**Proteome of clawed hind-limb inner toe tips of adult Xenopus tropicalis [1-210 of 2102]**

Xenopus tropicalis forms hard cornified claws on hind-limb toes I–III. The study links them to homologs of mammalian hair keratins, whose expression depends on the transcription factor Hoxc13. Tips of these clawed toes, including the claw and the distal phalanx, were taken from adult frogs and extracted whole in a strong denaturing urea buffer.

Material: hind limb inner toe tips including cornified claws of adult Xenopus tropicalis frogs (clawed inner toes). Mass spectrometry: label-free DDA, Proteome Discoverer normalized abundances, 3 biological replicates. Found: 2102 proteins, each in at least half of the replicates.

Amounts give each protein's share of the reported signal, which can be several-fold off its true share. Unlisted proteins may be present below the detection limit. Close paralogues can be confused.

krt17, Keratin 17 [F7AZ24] | 110000 ppm
krt59, Keratin 59 [F7DFH2] | 71000 ppm
krt34, Keratin 34 [A0A6I8R4B3] | 50000 ppm
alb, Albumin [A0A1B8Y8N9] | 37000 ppm
krt24, keratin, type I cytoskeletal 12 [A0A8J0QSF2] | 33000 ppm
krt50, keratin-3, type I cytoskeletal 51 kDa [A0A8J1IX61] | 25000 ppm
hba-A, Hemoglobin subunit alpha [P07428] | 23000 ppm
krt78.6, keratin, type II cytoskeletal I [A0A8J0QRL2] | 20000 ppm
hbb1, Hemoglobin subunit beta-1 [P07429] | 14000 ppm
dsp, Desmoplakin [A0A6I8Q3P5] | 13000 ppm
col1a1, Collagen, type I, alpha 1 [L7N2N3] | 13000 ppm
XENTR_v90029512mg, Histone H4 [A0A1B8Y853] | 11000 ppm
LOC116412020, Uncharacterized protein LOC116412020 [A0A8J1JWX9] | 9500 ppm
dsg1, Desmoglein 1 [A0A6I8QQX5] | 8400 ppm
col1a2, Collagen type I alpha 2 [A0JM00] | 8400 ppm
LOC100488897, ovostatin [A0A8J1JTM8] | 8300 ppm
dsc3, Desmocollin 3 [B3DLX7] | 8100 ppm
HBA-L4, alpha Globin larval-4 [Q38IW2] | 7900 ppm
krt9.1, Keratin 9, gene 1 [A0A6I8RI04] | 7400 ppm
eno1, phosphopyruvate hydratase [B0BMH7] | 6800 ppm
krt78.2, keratin, type II cytoskeletal [A0A8J0QRD3] | 6800 ppm
ptx, Pentraxin [A0A6I8PYA8] | 5600 ppm
col12a1, Collagen, type XII, alpha 1 [A0A6I8SQF8] | 5500 ppm
lmna, Lamin A/C [Q28BY8] | 5500 ppm
anxa2, Annexin [Q6P7M0] | 5200 ppm
jup, Junction plakoglobin [Q6P259] | 4900 ppm
sptan1, Spectrin, alpha, non-erythrocytic 1 [A0A6I8SVI1] | 4700 ppm
vim, Vim protein [Q5M8K3] | 4500 ppm
tln1, Talin 1 [A0A6I8QU02] | 4400 ppm
gapdh, Glyceraldehyde-3-phosphate dehydrogenase [Q28HJ8] | 4300 ppm
hba-l8, Hemoglobin subunit alpha-3 [P08422] | 4300 ppm
prph, Peripherin [A0A803KKV1] | 4300 ppm
tf, Serotransferrin [A0A6I8RJU1] | 3600 ppm
anxa1.1, Annexin [A0A6I8PZW3] | 3600 ppm
ldhb, L-lactate dehydrogenase [A0A6I8R4Z0] | 3500 ppm
LOC100494786, protein S100-G [A0A1B8XWB9] | 3400 ppm
krt7, Keratin 7 [F7D9C1] | 3300 ppm
lgals1.2, Galectin [B2RZF4] | 3100 ppm
krt57, Keratin 57 [A0A6I8S1N1] | 3100 ppm
tnc, Tenascin C [A0A6I8R917] | 2900 ppm
pura, Purine-rich element-binding protein A [A0A803KG36] | 2800 ppm
atp5f1a, ATP synthase subunit alpha [A0A6I8R0D8] | 2800 ppm
flna, filamin-A isoform X3 [A0A8J0T665] | 2700 ppm
ywhaz, 14-3-3 protein zeta [Q6P4Z5] | 2600 ppm
krt8.1, Keratin 8 [Q6NVR6] | 2500 ppm
pkp1, plakophilin-1 [A0A8J0SDD9] | 2500 ppm
st13, ST13, Hsp70-interacting protein [Q6DIN1] | 2500 ppm
sae1, SUMO-activating enzyme subunit 1 [Q28DS0] | 2400 ppm
hrg, Hrg protein [Q6DIT5] | 2400 ppm
atp5f1b, ATP synthase subunit beta [Q6NWX0] | 2300 ppm
F7DGA6, Peptidase S1 domain-containing protein | 2200 ppm
myl1, Myl1 protein [Q6P8C7] | 2200 ppm
nrdc, Nardilysin convertase [F7AJT5] | 2000 ppm
p4hb, Protein disulfide-isomerase [Q6P1T4] | 2000 ppm
A0A803K4J4, S_100 domain-containing protein | 1900 ppm
krt53, LOC100158585 protein [B2GUG8] | 1900 ppm
capn2, Calpain-2 catalytic subunit [A0A8J1JHY1] | 1900 ppm
eef1a1, Elongation factor 1-alpha [F6USN7] | 1900 ppm
myh9, myosin-9 isoform X1 [A0A8J0T2Z8] | 1800 ppm
XENTR_v90026289mg, Transitional endoplasmic reticulum ATPase [A0A1B8Y4V1] | 1700 ppm
cltc, Clathrin heavy chain [A0A6I8SSX0] | 1600 ppm
nme2, Nucleoside diphosphate kinase [Q6AZK9] | 1600 ppm
LOC100135198, LOC100135198 protein [A9ULF6] | 1600 ppm
dstn, Destrin, actin depolymerizing factor [A0A803JPG7] | 1500 ppm
lmnb1, Lamin B1 [Q28BX6] | 1500 ppm
rpl18, 60S ribosomal protein L18 [Q63ZF9] | 1500 ppm
pls3, Plastin 3 (T isoform) [Q504Q2] | 1400 ppm
rab27a, small monomeric GTPase [A0A6I8PW45] | 1400 ppm
calm1, Calmodulin 1 (Phosphorylase kinase, delta) [Q641J7] | 1400 ppm
LOC101730710, Glutathione S-transferase [F6TAT2] | 1300 ppm
cpb1, carboxypeptidase B [A0A8J1JMR5] | 1300 ppm
rpsa, 40S ribosomal protein SA [A0A6I8PMN9] | 1200 ppm
tkt, MGC107778 protein [Q5EAL2] | 1200 ppm
itga6, Integrin subunit alpha 6 [A0A6I8RG79] | 1200 ppm
fga, Fibrinogen alpha chain [F6SP35] | 1200 ppm
F6Z836, Tyrosinase | 1200 ppm
aldh2, Aldehyde dehydrogenase 2 family (Mitochondrial) [Q28EU7] | 1200 ppm
fgb, Fibrinogen beta chain [Q505I1] | 1200 ppm
trim29, tripartite motif-containing protein 29 isoform X2 [A0A8J1JUI4] | 1200 ppm
itgb4, Integrin beta [A0A6I8R291] | 1200 ppm
hspa8, Heat shock protein family A (Hsp70) member 8 [A0A6I8RH81] | 1200 ppm
mdh1, Malate dehydrogenase, cytoplasmic [Q6DIY9] | 1200 ppm
prdx1, Peroxiredoxin-1 [Q5XH88] | 1200 ppm
slc4a1, Anion exchange protein [A0A6I8QVY8] | 1200 ppm
glud1, Glutamate dehydrogenase [Q5XGI4] | 1100 ppm
pdia3, Protein disulfide-isomerase [Q6P370] | 1100 ppm
pkp3, Plakophilin-3 [F7B720] | 1100 ppm
LOC100037901, Hemoglobin subunit delta [A0A803KBE2] | 1100 ppm
ywhaq, 14-3-3 protein theta [Q5BL40] | 1000 ppm
actn4, Actinin alpha 4 [Q6DFP7] | 1000 ppm
LOC734098, LOC734098 protein [B1WB34] | 1000 ppm
LOC116407951, keratin-3, type I cytoskeletal 51 kDa-like [A0A8J1IZL5] | 1000 ppm
iqgap1, IQ motif-containing GTPase-activating protein 1 [F6WBH7] | 1000 ppm
LOC101735205, Uncharacterized protein LOC101735205 [A0A8J1JX20] | 1000 ppm
rack1, Guanine nucleotide binding protein (G protein), beta polypeptide [Q6DIV0] | 1000 ppm
aldh3a2, Aldehyde dehydrogenase [A0A8J0S7P0] | 1000 ppm
hadhb, Hydroxyacyl-CoA dehydrogenase trifunctional multienzyme complex subunit beta [Q6P8B9] | 1000 ppm
apob, apolipoprotein B-100 [A0A8J0QPQ4] | 1000 ppm
ktn1, Kinectin 1 [A0A6I8PWW8] | 1000 ppm
serpinb5, Serpin B5 [A0A8J1JRI8] | 1000 ppm
A0A6I8ST73, H15 domain-containing protein | 990 ppm
lgals4.2, Galectin [F6V4W2] | 980 ppm
LOC100487580, Ovostatin-like [A0A803J5U5] | 980 ppm
myh14, Myosin, heavy chain 14, non-muscle [A0A6I8T0J3] | 970 ppm
rps4x, 40S ribosomal protein S4 [A0A8J1IN17] | 960 ppm
krt12.6, keratin, type I cytoskeletal 47 kDa isoform X1 [A0A7D9NLG7] | 960 ppm
evpl, Envoplakin [A0A803KFS7] | 950 ppm
eef2.1, Eukaryotic translation elongation factor 2 [Q6P3N8] | 940 ppm
aldoa, Fructose-bisphosphate aldolase [Q6GL64] | 930 ppm
hspa5, 78 kDa glucose-regulated protein [A0A6I8QEJ4] | 910 ppm
LOC100487636, chymotrypsin inhibitor Ani s 6 [A0A8J0T2G2] | 910 ppm
fzd6, Annexin [Q28ET2] | 910 ppm
hspa4, Heat shock 70 kDa protein 4 [Q6P3M8] | 910 ppm
got2, Aspartate aminotransferase, mitochondrial [Q28F67] | 900 ppm
LOC100496148, Galectin [A0A8J1IQN6] | 890 ppm
uba1, E1 ubiquitin-activating enzyme [A0A803JH58] | 860 ppm
tagln2, Transgelin [Q6P376] | 840 ppm
txn, Thioredoxin [A0A6I8RCP1] | 840 ppm
mvp, Major vault protein [Q0IIZ9] | 840 ppm
epb41l3, band 4.1-like protein 3 isoform X12 [A0A8J0SH13] | 830 ppm
rps3, DNA-(apurinic or apyrimidinic site) lyase [Q6P8G2] | 810 ppm
s100a11, S100 calcium binding protein A11 [Q28J00] | 800 ppm
hdgf, Heparin binding growth factor [Q5BL71] | 800 ppm
tpi1, Triosephosphate isomerase [A0A6I8RW99] | 790 ppm
pfn1, Profilin [B3DLX0] | 790 ppm
sptbn2, Spectrin beta chain [A0A8J0SD73] | 790 ppm
ehd4, EH domain-containing protein 4 [A0A8J0Q8V4] | 780 ppm
taldo1, Transaldolase [A0A6I8Q8Y6] | 760 ppm
LOC101732696, xenoxin-1 isoform X1 [A0A8J1IVG4] | 760 ppm
krt78.7, Keratin 78, gene 6 [F7ENH4] | 760 ppm
col17a1, collagen alpha-1(XVII) chain isoform X2 [A0A8J1JV20] | 750 ppm
rplp0, 60S acidic ribosomal protein P0 [Q6P8D0] | 750 ppm
LOC116406930, Trichohyalin-like [A0A803JA42] | 740 ppm
atp1a1, Sodium/potassium-transporting ATPase subunit alpha [Q6P1S7] | 740 ppm
adh4, Alcohol dehydrogenase 2 [W0UF47] | 730 ppm
LOC101734526, cystatin-A [A0A8J1J2X7] | 720 ppm
serpinc1, Antithrombin-III [Q66IF8] | 720 ppm
phb1, Prohibitin [Q6P850] | 700 ppm
krt12.2, keratin, type I cytoskeletal 12 [A0A1B8Y9F0] | 690 ppm
wdr1, WD repeat-containing protein 1 [Q6DIF4] | 690 ppm
stmn1, Stathmin [F7EUJ1] | 680 ppm
actb, Actin, cytoplasmic 1 [Q6NVA9] | 680 ppm
lgals1.1, Galectin [F6XH86] | 670 ppm
cpne1, Copine I [Q4VA76] | 670 ppm
pgd, 6-phosphogluconate dehydrogenase, decarboxylating [A0A6I8QLA7] | 670 ppm
ppl, Periplakin [A0A6I8RZW6] | 670 ppm
eif5a, Eukaryotic translation initiation factor 5A [Q6DK71] | 670 ppm
fbn1, Fibrillin-1 [A0A6I8RXV1] | 670 ppm
tgm3l.7, Transglutaminase 3 like, gene 7 [F6YIE1] | 660 ppm
eef1g, Eukaryotic translation elongation factor 1 gamma [A0A6I8Q7V6] | 660 ppm
nefl, Neurofilament light polypeptide [B4F721] | 660 ppm
hsp90b1, Heat shock protein 90kDa beta (Grp94), member 1 [Q28BS3] | 660 ppm
ruvbl1, RuvB-like helicase [F6Q5T7] | 660 ppm
fam171a2, Fibrinogen gamma chain [F6SPR7] | 650 ppm
tgm5, Transglutaminase 5 [F6Z5P5] | 650 ppm
cluh, Clustered mitochondria protein homolog [A0A8J1J2B9] | 640 ppm
cnot2, CCR4-NOT transcription complex subunit 2 [A0A6I8PTA9] | 640 ppm
vdac2, Voltage-dependent anion-selective channel protein 2 [Q07G51] | 640 ppm
lgals3, Galectin [A0A803K0P8] | 640 ppm
gstp1, Glutathione S-transferase [Q28IG7] | 630 ppm
mdh2, Malate dehydrogenase [F6T7F0] | 630 ppm
A0A6I8SAZ4, PDZ domain-containing protein | 620 ppm
got1, Aspartate aminotransferase [Q6NX26] | 610 ppm
rps3a, Small ribosomal subunit protein eS1 [Q642T2] | 600 ppm
col6a3, Collagen type VI alpha 3 chain [A0A6I8PPX8] | 600 ppm
flnb, filamin-B isoform X5 [A0A8J0R1A6] | 600 ppm
XENTR_v90026260mg, Late embryogenesis abundant protein [A0A1B8XVD3] | 600 ppm
cirbp, Cold-inducible RNA-binding protein [A0A6I8R4E9] | 590 ppm
pah, phenylalanine 4-monooxygenase [Q4VBE2] | 590 ppm
ran, GTP-binding nuclear protein Ran [Q6GL85] | 590 ppm
ahsg, Alpha-2-HS-glycoprotein [Q5M8J9] | 590 ppm
ywhab, 14-3-3 protein beta/alpha [A0A6I8RCZ0] | 590 ppm
LOC116407754, Xenoxin-1 [A0A803JJY5] | 580 ppm
LOC100486352, Uncharacterized protein LOC100486352 [A0A8J0QX84] | 580 ppm
lum, Lumican [Q640B1] | 580 ppm
hbg2, MGC88976 protein [Q6DJ70] | 580 ppm
rpl12, 60S ribosomal protein L12 [Q28FK6] | 580 ppm
tyrp1, 5,6-dihydroxyindole-2-carboxylic acid oxidase isoform X1 [Q28HG0] | 580 ppm
XENTR_v90026175mg, IF rod domain-containing protein [A0A1B8Y524] | 570 ppm
hspd1, 60 kDa heat shock protein, mitochondrial [A0A803KIS9] | 570 ppm
ncl, Nucleolin [A0A803JGU4] | 570 ppm
hdlbp, High density lipoprotein binding protein (vigilin) [A0A7D9NM69] | 560 ppm
LOC101732876, Histone H1B-like [A0A803KD42] | 560 ppm
hsp90ab1, Heat shock protein 90kDa alpha (Cytosolic), class B member 1 [Q5BL42] | 560 ppm
apoa1, apolipoprotein A-I isoform X1 [A0A8J0SS71] | 560 ppm
tagln, Transgelin [Q5BKM2] | 560 ppm
LOC100495333, Serine protease 27 [A0A7D9NKX9] | 560 ppm
hbd, Hemoglobin subunit delta [Q6DET0] | 560 ppm
tprg1, Tumor protein p63-regulated 1 [A0A803JH50] | 550 ppm
A0A6I8PNH6, Dynein cytoplasmic 1 heavy chain 1 | 550 ppm
hspg2, Heparan sulfate proteoglycan 2 [A0A803K2J0] | 550 ppm
pc.1, Pyruvate carboxylase [A0A6I8SN43] | 550 ppm
calr, Calreticulin [Q6NVT6] | 540 ppm
rps9, 40S ribosomal protein S9 [Q6DFN8] | 540 ppm
ambp, Protein AMBP [Q6P2V8] | 540 ppm
gsn, Gelsolin [Q28DN9] | 530 ppm
rps12, 40S ribosomal protein S12 [Q68EP7] | 530 ppm
LOC116412192, Chymotrypsin inhibitor-like [A0A803J3V2] | 530 ppm
suclg1, Succinate--CoA ligase [A0A6I8S5E0] | 520 ppm
LOC116408062, WAP four-disulfide core domain protein 5-like [A0A8J1IYK6] | 520 ppm
cap1, Adenylyl cyclase-associated protein 1 [A0A803KIM2] | 520 ppm
gpt, alanine transaminase [A0A8J1JMY7] | 520 ppm
LOC100498542, Alpha-tectorin-like [A0A803JW58] | 520 ppm
LOC101732059, Histone H2A [A0A803J7B9] | 520 ppm
XB990108, Cystatin-like [A0A803J6N2] | 510 ppm
myh10, Myosin, heavy chain 10, non-muscle [A0A6I8RJC2] | 500 ppm
aco2, Aconitate hydratase, mitochondrial [A0A6I8PSD6] | 500 ppm
vcl, Vinculin [A0A6I8PN43] | 500 ppm
A0A803JXB9, Peptidyl-prolyl cis-trans isomerase | 500 ppm
rpl4, 60S ribosomal protein L4 [Q28G60] | 500 ppm

Keratins dominate the list. They include a keratin 5 paralog (annotated with the gene symbol capn1) and keratin 17, together with the hair-keratin homologs keratin 59 and keratin 34, as expected of a cornified appendage. Desmosomal proteins (desmoplakin, desmoglein 1, desmocollin 3, plakoglobin, plakophilin-1) are also prominent. Albumin and haemoglobins come from blood in the toe.